== uba4 (Adenylyltransferase and sulfurtransferase uba4), Schizosaccharomyces pombe ==

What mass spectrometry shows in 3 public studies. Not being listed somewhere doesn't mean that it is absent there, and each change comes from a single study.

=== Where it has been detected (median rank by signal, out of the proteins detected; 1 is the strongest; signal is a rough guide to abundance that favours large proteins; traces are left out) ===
• cultured cells: rank 2300 of 3600 (1 study)

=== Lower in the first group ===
• thiamine (4 h, slp1 repression) vs 0 h, in fission yeast p41-nmt1:slp1 cells grown in EMM: 1.5× (n=4)
• thiamine (5 h, slp1 repression) vs 0 h, in fission yeast p41-nmt1:slp1 cells grown in EMM: 1.7× (n=4)
• phosphate-free medium for 8 h vs before starvation, in Schizosaccharomyces pombe whole-cell lysates: 1.3×
• phosphate-free medium for 12 h vs before starvation, in Schizosaccharomyces pombe whole-cell lysates: 1.3×
• phosphate-free medium for 24 h vs before starvation, in Schizosaccharomyces pombe whole-cell lysates: 1.4×